Title: ekc1 (Extragenic suppressor of kinetochore protein 1) in Schizosaccharomyces pombe

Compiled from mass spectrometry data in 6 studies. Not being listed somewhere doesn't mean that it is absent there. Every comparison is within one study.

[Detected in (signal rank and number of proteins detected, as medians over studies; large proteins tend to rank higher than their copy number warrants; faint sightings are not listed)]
* cultured cells	#510 of 1800 (4 studies, 190 to 900)

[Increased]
* phosphate-free medium for 8 h vs before starvation [Schizosaccharomyces pombe whole-cell lysates]: 1.3×
* phosphate-free medium for 12 h vs before starvation [Schizosaccharomyces pombe whole-cell lysates]: 1.4×
* phosphate-free medium for 24 h vs before starvation [Schizosaccharomyces pombe whole-cell lysates]: 1.6×
* phosphate starvation for 12 h vs phosphate-replete medium [culture medium of Schizosaccharomyces pombe cells grown in defined synthetic medium for 12 h]: 3.7× (n=3)